**Multidrug transporter (PA0359), Pseudomonas aeruginosa**

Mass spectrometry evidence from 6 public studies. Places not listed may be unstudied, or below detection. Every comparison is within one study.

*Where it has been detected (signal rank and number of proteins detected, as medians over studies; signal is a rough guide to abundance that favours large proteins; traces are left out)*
intracellular in epithelial cells (Pseudomonas aeruginosa with Homo sapiens); #1100 of 4200 (1 study)
cultured cells; #1200 of 2800 (6 studies, 490 to 1800)

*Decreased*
oxaborole-resistant mutant 10 vs wild type, in Pseudomonas aeruginosa cultured in LB medium to early stationary phase: 1.8-fold (n=4)